**SM 40:3**

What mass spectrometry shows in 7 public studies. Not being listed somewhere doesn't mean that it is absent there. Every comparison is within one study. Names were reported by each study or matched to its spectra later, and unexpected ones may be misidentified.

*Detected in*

blood plasma (Homo sapiens)	4 studies
umbilical cord blood plasma (Homo sapiens)	1 study
cord blood plasma (Homo sapiens)	1 study
blood plasma (Mus musculus)	1 study
lung airways (Mus musculus)	1 study

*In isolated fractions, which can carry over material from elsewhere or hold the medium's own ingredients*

kidney cortex, mitochondria (Rattus norvegicus)	1 study